# XP_020951556.1, splicing factor, proline- and glutamine-rich isoform X1, Sus scrofa

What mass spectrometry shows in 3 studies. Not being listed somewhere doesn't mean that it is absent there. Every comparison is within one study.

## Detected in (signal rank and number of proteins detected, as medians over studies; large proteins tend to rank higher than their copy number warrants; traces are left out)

- muscle satellite cells [rank 240 of 2700 (1 study)]
- heart [rank 360 of 1700 (1 study)]
- skeletal muscle (thigh) [rank 410 of 1700 (1 study)]
- skeletal muscle (upper arm) [rank 420 of 1600 (1 study)]
- skeletal muscle [rank 530 of 1800 (2 studies, 440 to 630)]

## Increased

- skeletal muscle of domestic pigs | DMD exon 52 deletion vs wild type, younger than 1 week | 1.5-fold (n=4)